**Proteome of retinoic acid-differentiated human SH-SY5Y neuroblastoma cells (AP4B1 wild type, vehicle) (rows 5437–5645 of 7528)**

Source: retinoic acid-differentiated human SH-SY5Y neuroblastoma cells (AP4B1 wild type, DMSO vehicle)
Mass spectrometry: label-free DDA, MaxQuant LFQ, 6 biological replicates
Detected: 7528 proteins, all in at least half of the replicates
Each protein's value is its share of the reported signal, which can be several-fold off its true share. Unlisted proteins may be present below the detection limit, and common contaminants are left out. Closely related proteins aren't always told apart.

{"Rank": 5437, "Gene": "COMMD6", "Abundance (ppm)": 11, "Detected in": "6/6"}
{"Rank": 5438, "Gene": "RADIL", "Abundance (ppm)": 11, "Detected in": "6/6"}
{"Rank": 5439, "Gene": "MAN1A2", "Abundance (ppm)": 11, "Detected in": "6/6"}
{"Rank": 5440, "Gene": "ZNF22", "Abundance (ppm)": 11, "Detected in": "6/6"}
{"Rank": 5441, "Gene": "PHF8", "Abundance (ppm)": 11, "Detected in": "6/6"}
{"Rank": 5442, "Gene": "SLC39A14", "Abundance (ppm)": 11, "Detected in": "6/6"}
{"Rank": 5443, "Gene": "NAB2", "Abundance (ppm)": 11, "Detected in": "6/6"}
{"Rank": 5444, "Gene": "PBLD", "Abundance (ppm)": 11, "Detected in": "6/6"}
{"Rank": 5445, "Gene": "ARL14EP", "Abundance (ppm)": 11, "Detected in": "6/6"}
{"Rank": 5446, "Gene": "SGPP1", "Abundance (ppm)": 11, "Detected in": "6/6"}
{"Rank": 5447, "Gene": "ERF", "Abundance (ppm)": 11, "Detected in": "6/6"}
{"Rank": 5448, "Gene": "STK11IP", "Abundance (ppm)": 11, "Detected in": "6/6"}
{"Rank": 5449, "Gene": "GTPBP2", "Abundance (ppm)": 11, "Detected in": "6/6"}
{"Rank": 5450, "Gene": "ITGA7", "Abundance (ppm)": 11, "Detected in": "6/6"}
{"Rank": 5451, "Gene": "TSPAN6", "Abundance (ppm)": 11, "Detected in": "6/6"}
{"Rank": 5452, "Gene": "IFT46", "Abundance (ppm)": 11, "Detected in": "6/6"}
{"Rank": 5453, "Gene": "DDHD2", "Abundance (ppm)": 11, "Detected in": "6/6"}
{"Rank": 5454, "Gene": "ARHGAP12", "Abundance (ppm)": 11, "Detected in": "6/6"}
{"Rank": 5455, "Gene": "IFT88", "Abundance (ppm)": 11, "Detected in": "6/6"}
{"Rank": 5456, "Gene": "PLEKHM2", "Abundance (ppm)": 11, "Detected in": "6/6"}
{"Rank": 5457, "Gene": "NF2", "Abundance (ppm)": 11, "Detected in": "6/6"}
{"Rank": 5458, "Gene": "PYCR3", "Abundance (ppm)": 11, "Detected in": "6/6"}
{"Rank": 5459, "Gene": "MCAT", "Abundance (ppm)": 11, "Detected in": "6/6"}
{"Rank": 5460, "Gene": "TMPPE", "Abundance (ppm)": 11, "Detected in": "6/6"}
{"Rank": 5461, "Gene": "ABL1", "Abundance (ppm)": 11, "Detected in": "6/6"}
{"Rank": 5462, "Gene": "CDC123", "Abundance (ppm)": 11, "Detected in": "6/6"}
{"Rank": 5463, "Gene": "MOCS3", "Abundance (ppm)": 11, "Detected in": "6/6"}
{"Rank": 5464, "Gene": "TMEM9", "Abundance (ppm)": 11, "Detected in": "6/6"}
{"Rank": 5465, "Gene": "CLVS2", "Abundance (ppm)": 11, "Detected in": "5/6"}
{"Rank": 5466, "Gene": "LACTB", "Abundance (ppm)": 11, "Detected in": "6/6"}
{"Rank": 5467, "Gene": "EFNB3", "Abundance (ppm)": 11, "Detected in": "6/6"}
{"Rank": 5468, "Gene": "PLS1", "Abundance (ppm)": 11, "Detected in": "6/6"}
{"Rank": 5469, "Gene": "PHACTR4", "Abundance (ppm)": 11, "Detected in": "6/6"}
{"Rank": 5470, "Gene": "PTGR3", "Abundance (ppm)": 11, "Detected in": "6/6"}
{"Rank": 5471, "Gene": "CALCB", "Abundance (ppm)": 11, "Detected in": "4/6"}
{"Rank": 5472, "Gene": "DOHH", "Abundance (ppm)": 11, "Detected in": "6/6"}
{"Rank": 5473, "Gene": "EFEMP2", "Abundance (ppm)": 11, "Detected in": "4/6"}
{"Rank": 5474, "Gene": "SPG7", "Abundance (ppm)": 11, "Detected in": "6/6"}
{"Rank": 5475, "Gene": "PPP4R3B", "Abundance (ppm)": 11, "Detected in": "6/6"}
{"Rank": 5476, "Gene": "FUNDC1", "Abundance (ppm)": 11, "Detected in": "6/6"}
{"Rank": 5477, "Gene": "TDP1", "Abundance (ppm)": 11, "Detected in": "6/6"}
{"Rank": 5478, "Gene": "GTPBP6", "Abundance (ppm)": 11, "Detected in": "6/6"}
{"Rank": 5479, "Gene": "MORC3", "Abundance (ppm)": 11, "Detected in": "6/6"}
{"Rank": 5480, "Gene": "FBXW9", "Abundance (ppm)": 11, "Detected in": "6/6"}
{"Rank": 5481, "Gene": "TSEN34", "Abundance (ppm)": 11, "Detected in": "6/6"}
{"Rank": 5482, "Gene": "MCOLN1", "Abundance (ppm)": 11, "Detected in": "6/6"}
{"Rank": 5483, "Gene": "KDM4B", "Abundance (ppm)": 11, "Detected in": "6/6"}
{"Rank": 5484, "Gene": "ICA1L", "Abundance (ppm)": 11, "Detected in": "6/6"}
{"Rank": 5485, "Gene": "NYNRIN", "Abundance (ppm)": 11, "Detected in": "6/6"}
{"Rank": 5486, "Gene": "DIPK1B", "Abundance (ppm)": 11, "Detected in": "6/6"}
{"Rank": 5487, "Gene": "DOCK4", "Abundance (ppm)": 11, "Detected in": "6/6"}
{"Rank": 5488, "Gene": "PARS2", "Abundance (ppm)": 11, "Detected in": "6/6"}
{"Rank": 5489, "Gene": "RGL2", "Abundance (ppm)": 11, "Detected in": "6/6"}
{"Rank": 5490, "Gene": "CIAO3", "Abundance (ppm)": 11, "Detected in": "6/6"}
{"Rank": 5491, "Gene": "SMG9", "Abundance (ppm)": 11, "Detected in": "6/6"}
{"Rank": 5492, "Gene": "CHTF18", "Abundance (ppm)": 11, "Detected in": "6/6"}
{"Rank": 5493, "Gene": "ACTR3B", "Abundance (ppm)": 11, "Detected in": "6/6"}
{"Rank": 5494, "Gene": "FERRY3", "Abundance (ppm)": 11, "Detected in": "6/6"}
{"Rank": 5495, "Gene": "CRCP", "Abundance (ppm)": 11, "Detected in": "6/6"}
{"Rank": 5496, "Gene": "PRKCE", "Abundance (ppm)": 11, "Detected in": "6/6"}
{"Rank": 5497, "Gene": "ANKRD45", "Abundance (ppm)": 11, "Detected in": "6/6"}
{"Rank": 5498, "Gene": "HMGXB4", "Abundance (ppm)": 11, "Detected in": "6/6"}
{"Rank": 5499, "Gene": "BRD8", "Abundance (ppm)": 11, "Detected in": "6/6"}
{"Rank": 5500, "Gene": "NRBP2", "Abundance (ppm)": 11, "Detected in": "6/6"}
{"Rank": 5501, "Gene": "USP13", "Abundance (ppm)": 11, "Detected in": "6/6"}
{"Rank": 5502, "Gene": "ZDHHC13", "Abundance (ppm)": 11, "Detected in": "6/6"}
{"Rank": 5503, "Gene": "USP46", "Abundance (ppm)": 11, "Detected in": "6/6"}
{"Rank": 5504, "Gene": "OLFM2", "Abundance (ppm)": 11, "Detected in": "6/6"}
{"Rank": 5505, "Gene": "ASF1B", "Abundance (ppm)": 11, "Detected in": "6/6"}
{"Rank": 5506, "Gene": "EPHX2", "Abundance (ppm)": 11, "Detected in": "6/6"}
{"Rank": 5507, "Gene": "TRIM32", "Abundance (ppm)": 11, "Detected in": "6/6"}
{"Rank": 5508, "Gene": "CDK5RAP2", "Abundance (ppm)": 11, "Detected in": "6/6"}
{"Rank": 5509, "Gene": "MED27", "Abundance (ppm)": 11, "Detected in": "6/6"}
{"Rank": 5510, "Gene": "LRCH1", "Abundance (ppm)": 11, "Detected in": "6/6"}
{"Rank": 5511, "Gene": "GPN2", "Abundance (ppm)": 11, "Detected in": "6/6"}
{"Rank": 5512, "Gene": "MLYCD", "Abundance (ppm)": 11, "Detected in": "6/6"}
{"Rank": 5513, "Gene": "AURKB", "Abundance (ppm)": 11, "Detected in": "6/6"}
{"Rank": 5514, "Gene": "NEDD4L", "Abundance (ppm)": 11, "Detected in": "6/6"}
{"Rank": 5515, "Gene": "SERF2", "Abundance (ppm)": 11, "Detected in": "6/6"}
{"Rank": 5516, "Gene": "TBC1D4", "Abundance (ppm)": 11, "Detected in": "6/6"}
{"Rank": 5517, "Gene": "C2orf49", "Abundance (ppm)": 11, "Detected in": "6/6"}
{"Rank": 5518, "Gene": "ING4", "Abundance (ppm)": 11, "Detected in": "6/6"}
{"Rank": 5519, "Gene": "SH3RF1", "Abundance (ppm)": 11, "Detected in": "6/6"}
{"Rank": 5520, "Gene": "NIPA1", "Abundance (ppm)": 11, "Detected in": "6/6"}
{"Rank": 5521, "Gene": "RIMBP2", "Abundance (ppm)": 11, "Detected in": "6/6"}
{"Rank": 5522, "Gene": "PHAF1", "Abundance (ppm)": 11, "Detected in": "6/6"}
{"Rank": 5523, "Gene": "ITGA6", "Abundance (ppm)": 11, "Detected in": "6/6"}
{"Rank": 5524, "Gene": "DNAJC21", "Abundance (ppm)": 11, "Detected in": "6/6"}
{"Rank": 5525, "Gene": "TASOR", "Abundance (ppm)": 11, "Detected in": "6/6"}
{"Rank": 5526, "Gene": "USP34", "Abundance (ppm)": 11, "Detected in": "6/6"}
{"Rank": 5527, "Gene": "NOL4", "Abundance (ppm)": 11, "Detected in": "5/6"}
{"Rank": 5528, "Gene": "C6orf89", "Abundance (ppm)": 11, "Detected in": "5/6"}
{"Rank": 5529, "Gene": "MIEF1", "Abundance (ppm)": 11, "Detected in": "6/6"}
{"Rank": 5530, "Gene": "GATC", "Abundance (ppm)": 11, "Detected in": "6/6"}
{"Rank": 5531, "Gene": "ACSF3", "Abundance (ppm)": 11, "Detected in": "6/6"}
{"Rank": 5532, "Gene": "NRDE2", "Abundance (ppm)": 11, "Detected in": "6/6"}
{"Rank": 5533, "Gene": "CSNK1G1", "Abundance (ppm)": 11, "Detected in": "6/6"}
{"Rank": 5534, "Gene": "AUTS2", "Abundance (ppm)": 10, "Detected in": "6/6"}
{"Rank": 5535, "Gene": "SDCCAG8", "Abundance (ppm)": 10, "Detected in": "3/6"}
{"Rank": 5536, "Gene": "CCDC97", "Abundance (ppm)": 10, "Detected in": "6/6"}
{"Rank": 5537, "Gene": "CCDC127", "Abundance (ppm)": 10, "Detected in": "6/6"}
{"Rank": 5538, "Gene": "PEX1", "Abundance (ppm)": 10, "Detected in": "6/6"}
{"Rank": 5539, "Gene": "MTR", "Abundance (ppm)": 10, "Detected in": "6/6"}
{"Rank": 5540, "Gene": "GMEB2", "Abundance (ppm)": 10, "Detected in": "6/6"}
{"Rank": 5541, "Gene": "MKLN1", "Abundance (ppm)": 10, "Detected in": "6/6"}
{"Rank": 5542, "Gene": "MCRS1", "Abundance (ppm)": 10, "Detected in": "6/6"}
{"Rank": 5543, "Gene": "BBS1", "Abundance (ppm)": 10, "Detected in": "6/6"}
{"Rank": 5544, "Gene": "RBSN", "Abundance (ppm)": 10, "Detected in": "6/6"}
{"Rank": 5545, "Gene": "CDC37L1", "Abundance (ppm)": 10, "Detected in": "6/6"}
{"Rank": 5546, "Gene": "DOCK5", "Abundance (ppm)": 10, "Detected in": "6/6"}
{"Rank": 5547, "Gene": "TM9SF1", "Abundance (ppm)": 10, "Detected in": "6/6"}
{"Rank": 5548, "Gene": "ADCY6", "Abundance (ppm)": 10, "Detected in": "6/6"}
{"Rank": 5549, "Gene": "SELENON", "Abundance (ppm)": 10, "Detected in": "6/6"}
{"Rank": 5550, "Gene": "FBXO21", "Abundance (ppm)": 10, "Detected in": "6/6"}
{"Rank": 5551, "Gene": "PDK1", "Abundance (ppm)": 10, "Detected in": "6/6"}
{"Rank": 5552, "Gene": "MKRN2", "Abundance (ppm)": 10, "Detected in": "6/6"}
{"Rank": 5553, "Gene": "ALMS1", "Abundance (ppm)": 10, "Detected in": "6/6"}
{"Rank": 5554, "Gene": "EDRF1", "Abundance (ppm)": 10, "Detected in": "6/6"}
{"Rank": 5555, "Gene": "TMUB2", "Abundance (ppm)": 10, "Detected in": "6/6"}
{"Rank": 5556, "Gene": "R3HDM1", "Abundance (ppm)": 10, "Detected in": "6/6"}
{"Rank": 5557, "Gene": "TXNDC15", "Abundance (ppm)": 10, "Detected in": "6/6"}
{"Rank": 5558, "Gene": "ALDH1A1", "Abundance (ppm)": 10, "Detected in": "6/6"}
{"Rank": 5559, "Gene": "PM20D2", "Abundance (ppm)": 10, "Detected in": "6/6"}
{"Rank": 5560, "Gene": "TIMELESS", "Abundance (ppm)": 10, "Detected in": "6/6"}
{"Rank": 5561, "Gene": "AKTIP", "Abundance (ppm)": 10, "Detected in": "6/6"}
{"Rank": 5562, "Gene": "BAIAP2", "Abundance (ppm)": 10, "Detected in": "6/6"}
{"Rank": 5563, "Gene": "ZMYM3", "Abundance (ppm)": 10, "Detected in": "6/6"}
{"Rank": 5564, "Gene": "STX2", "Abundance (ppm)": 10, "Detected in": "6/6"}
{"Rank": 5565, "Gene": "ERAL1", "Abundance (ppm)": 10, "Detected in": "6/6"}
{"Rank": 5566, "Gene": "PTDSS2", "Abundance (ppm)": 10, "Detected in": "6/6"}
{"Rank": 5567, "Gene": "DLG5", "Abundance (ppm)": 10, "Detected in": "6/6"}
{"Rank": 5568, "Gene": "ARNT", "Abundance (ppm)": 10, "Detected in": "6/6"}
{"Rank": 5569, "Gene": "BCL2L1", "Abundance (ppm)": 10, "Detected in": "6/6"}
{"Rank": 5570, "Gene": "CCP110", "Abundance (ppm)": 10, "Detected in": "6/6"}
{"Rank": 5571, "Gene": "MED15", "Abundance (ppm)": 10, "Detected in": "6/6"}
{"Rank": 5572, "Gene": "ZNF768", "Abundance (ppm)": 10, "Detected in": "6/6"}
{"Rank": 5573, "Gene": "C3orf38", "Abundance (ppm)": 10, "Detected in": "6/6"}
{"Rank": 5574, "Gene": "CDC45", "Abundance (ppm)": 10, "Detected in": "6/6"}
{"Rank": 5575, "Gene": "EIF4E3", "Abundance (ppm)": 10, "Detected in": "6/6"}
{"Rank": 5576, "Gene": "FIG4", "Abundance (ppm)": 10, "Detected in": "6/6"}
{"Rank": 5577, "Gene": "FBXW2", "Abundance (ppm)": 10, "Detected in": "6/6"}
{"Rank": 5578, "Gene": "ZNF185", "Abundance (ppm)": 10, "Detected in": "6/6"}
{"Rank": 5579, "Gene": "TNRC6B", "Abundance (ppm)": 10, "Detected in": "6/6"}
{"Rank": 5580, "Gene": "LRRC42", "Abundance (ppm)": 10, "Detected in": "6/6"}
{"Rank": 5581, "Gene": "ETNK1", "Abundance (ppm)": 10, "Detected in": "5/6"}
{"Rank": 5582, "Gene": "STK33", "Abundance (ppm)": 10, "Detected in": "6/6"}
{"Rank": 5583, "Gene": "PATL1", "Abundance (ppm)": 10, "Detected in": "6/6"}
{"Rank": 5584, "Gene": "RP9", "Abundance (ppm)": 10, "Detected in": "6/6"}
{"Rank": 5585, "Gene": "ICMT", "Abundance (ppm)": 10, "Detected in": "6/6"}
{"Rank": 5586, "Gene": "ZFHX3", "Abundance (ppm)": 10, "Detected in": "6/6"}
{"Rank": 5587, "Gene": "MAF1", "Abundance (ppm)": 10, "Detected in": "5/6"}
{"Rank": 5588, "Gene": "PPHLN1", "Abundance (ppm)": 10, "Detected in": "6/6"}
{"Rank": 5589, "Gene": "SIAE", "Abundance (ppm)": 10, "Detected in": "6/6"}
{"Rank": 5590, "Gene": "PCBD2", "Abundance (ppm)": 10, "Detected in": "6/6"}
{"Rank": 5591, "Gene": "SLC25A46", "Abundance (ppm)": 10, "Detected in": "6/6"}
{"Rank": 5592, "Gene": "FARP2", "Abundance (ppm)": 10, "Detected in": "6/6"}
{"Rank": 5593, "Gene": "RAD18", "Abundance (ppm)": 10, "Detected in": "6/6"}
{"Rank": 5594, "Gene": "ATG12", "Abundance (ppm)": 10, "Detected in": "6/6"}
{"Rank": 5595, "Gene": "CPEB4", "Abundance (ppm)": 10, "Detected in": "6/6"}
{"Rank": 5596, "Gene": "DVL3", "Abundance (ppm)": 10, "Detected in": "6/6"}
{"Rank": 5597, "Gene": "AHDC1", "Abundance (ppm)": 10, "Detected in": "6/6"}
{"Rank": 5598, "Gene": "KLHL42", "Abundance (ppm)": 10, "Detected in": "6/6"}
{"Rank": 5599, "Gene": "MBTD1", "Abundance (ppm)": 10, "Detected in": "6/6"}
{"Rank": 5600, "Gene": "LENG8", "Abundance (ppm)": 10, "Detected in": "6/6"}
{"Rank": 5601, "Gene": "ARHGAP26", "Abundance (ppm)": 10, "Detected in": "6/6"}
{"Rank": 5602, "Gene": "ZNF598", "Abundance (ppm)": 10, "Detected in": "6/6"}
{"Rank": 5603, "Gene": "PHF1", "Abundance (ppm)": 10, "Detected in": "6/6"}
{"Rank": 5604, "Gene": "FGD4", "Abundance (ppm)": 10, "Detected in": "6/6"}
{"Rank": 5605, "Gene": "KLHDC8B", "Abundance (ppm)": 10, "Detected in": "6/6"}
{"Rank": 5606, "Gene": "SPIRE1", "Abundance (ppm)": 10, "Detected in": "6/6"}
{"Rank": 5607, "Gene": "PNPO", "Abundance (ppm)": 10, "Detected in": "6/6"}
{"Rank": 5608, "Gene": "ADARB1", "Abundance (ppm)": 10, "Detected in": "6/6"}
{"Rank": 5609, "Gene": "SMG6", "Abundance (ppm)": 10, "Detected in": "6/6"}
{"Rank": 5610, "Gene": "KNL1", "Abundance (ppm)": 10, "Detected in": "6/6"}
{"Rank": 5611, "Gene": "PGPEP1", "Abundance (ppm)": 10, "Detected in": "6/6"}
{"Rank": 5612, "Gene": "RBM45", "Abundance (ppm)": 10, "Detected in": "6/6"}
{"Rank": 5613, "Gene": "CERS5", "Abundance (ppm)": 10, "Detected in": "6/6"}
{"Rank": 5614, "Gene": "MCC", "Abundance (ppm)": 10, "Detected in": "6/6"}
{"Rank": 5615, "Gene": "GSTCD", "Abundance (ppm)": 10, "Detected in": "6/6"}
{"Rank": 5616, "Gene": "CCNL2", "Abundance (ppm)": 10, "Detected in": "5/6"}
{"Rank": 5617, "Gene": "MAP3K20", "Abundance (ppm)": 10, "Detected in": "6/6"}
{"Rank": 5618, "Gene": "HIRA", "Abundance (ppm)": 10, "Detected in": "6/6"}
{"Rank": 5619, "Gene": "KDM5B", "Abundance (ppm)": 10, "Detected in": "6/6"}
{"Rank": 5620, "Gene": "KLHL11", "Abundance (ppm)": 10, "Detected in": "6/6"}
{"Rank": 5621, "Gene": "SLC8A2", "Abundance (ppm)": 10, "Detected in": "6/6"}
{"Rank": 5622, "Gene": "CACNG4", "Abundance (ppm)": 10, "Detected in": "6/6"}
{"Rank": 5623, "Gene": "COP1", "Abundance (ppm)": 10, "Detected in": "6/6"}
{"Rank": 5624, "Gene": "CCDC88C", "Abundance (ppm)": 10, "Detected in": "6/6"}
{"Rank": 5625, "Gene": "PLEKHA1", "Abundance (ppm)": 10, "Detected in": "6/6"}
{"Rank": 5626, "Gene": "POLE", "Abundance (ppm)": 10, "Detected in": "6/6"}
{"Rank": 5627, "Gene": "THSD7A", "Abundance (ppm)": 10, "Detected in": "6/6"}
{"Rank": 5628, "Gene": "ZNG1A/ZNG1C/ZNG1E/…", "Abundance (ppm)": 10, "Detected in": "6/6"}
{"Rank": 5629, "Gene": "TRAF3IP1", "Abundance (ppm)": 10, "Detected in": "6/6"}
{"Rank": 5630, "Gene": "REV3L", "Abundance (ppm)": 10, "Detected in": "6/6"}
{"Rank": 5631, "Gene": "BRPF1", "Abundance (ppm)": 10, "Detected in": "6/6"}
{"Rank": 5632, "Gene": "MAP4K3", "Abundance (ppm)": 10, "Detected in": "6/6"}
{"Rank": 5633, "Gene": "CACNB3", "Abundance (ppm)": 9.9, "Detected in": "6/6"}
{"Rank": 5634, "Gene": "CELF5", "Abundance (ppm)": 9.9, "Detected in": "6/6"}
{"Rank": 5635, "Gene": "FBXO9", "Abundance (ppm)": 9.9, "Detected in": "6/6"}
{"Rank": 5636, "Gene": "SYT5", "Abundance (ppm)": 9.9, "Detected in": "6/6"}
{"Rank": 5637, "Gene": "VSTM2L", "Abundance (ppm)": 9.9, "Detected in": "4/6"}
{"Rank": 5638, "Gene": "SMOC1", "Abundance (ppm)": 9.9, "Detected in": "6/6"}
{"Rank": 5639, "Gene": "ARHGAP5", "Abundance (ppm)": 9.9, "Detected in": "6/6"}
{"Rank": 5640, "Gene": "CHCHD1", "Abundance (ppm)": 9.9, "Detected in": "6/6"}
{"Rank": 5641, "Gene": "ZFYVE19", "Abundance (ppm)": 9.9, "Detected in": "6/6"}
{"Rank": 5642, "Gene": "DKK3", "Abundance (ppm)": 9.9, "Detected in": "6/6"}
{"Rank": 5643, "Gene": "PUS1", "Abundance (ppm)": 9.9, "Detected in": "6/6"}
{"Rank": 5644, "Gene": "PARG", "Abundance (ppm)": 9.9, "Detected in": "6/6"}
{"Rank": 5645, "Gene": "ZHX1", "Abundance (ppm)": 9.9, "Detected in": "6/6"}